Rhoptry protein ROP12 (TGGT1_203990), Toxoplasma gondii

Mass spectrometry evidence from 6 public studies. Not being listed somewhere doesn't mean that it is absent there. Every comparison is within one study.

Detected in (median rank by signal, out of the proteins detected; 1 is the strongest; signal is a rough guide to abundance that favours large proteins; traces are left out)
* tachyzoites  #660 of 4400 (3 studies, 340 to 1400)
* cultured cells  #680 of 2600 (1 study)

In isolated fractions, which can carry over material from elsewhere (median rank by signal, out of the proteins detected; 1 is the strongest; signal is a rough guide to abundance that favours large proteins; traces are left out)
* tachyzoites, vesicle-depleted supernatant  #140 of 510 (1 study)

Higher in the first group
* cultured human cells; Toxoplasma gondii infection vs uninfected: quantified only in infected (n=6)